## CHLRE_04g232202v5, Pherophorin domain-containing protein in Chlamydomonas reinhardtii

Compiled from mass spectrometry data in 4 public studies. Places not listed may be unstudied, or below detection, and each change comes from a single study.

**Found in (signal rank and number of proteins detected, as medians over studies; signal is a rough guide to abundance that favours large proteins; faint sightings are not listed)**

* cultured cells: no. 6100 of 9200 (2 studies, 4300 to 7900)

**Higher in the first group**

* fmg1a-fmg1b double mutant vs wild type, in isolated cilia of Chlamydomonas reinhardtii strain CC-124 (M32): 1.8× (n=5)

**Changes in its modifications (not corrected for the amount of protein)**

* S1471 phosphorylation (CHLRE_04g232202v5): high light for 24 h vs normal light, in Chlamydomonas reinhardtii cells grown photoautotrophically in TP medium (strains CC-124, CC-125 and CC-4375 IFT46::YFP): 1.8× higher (n=12)